## Translation initiation factor eIF2B subunit delta (EIF2B4), Bos taurus

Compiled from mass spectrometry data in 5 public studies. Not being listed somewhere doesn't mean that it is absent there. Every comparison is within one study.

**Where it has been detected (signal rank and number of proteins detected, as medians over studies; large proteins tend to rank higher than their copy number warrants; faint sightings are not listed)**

  myoblasts [no. 790 of 4800 (1 study)]
  rumen epithelium [no. 1800 of 3000 (1 study)]
  MDBK cells (Bos taurus with Caprine alphaherpesvirus 1) [no. 1900 of 3100 (1 study)]
  MDBK cells [no. 1900 of 3100 (1 study)]
  kidney [no. 2800 of 5200 (1 study)]
  anterior pituitary [no. 2400 of 3800 (1 study)]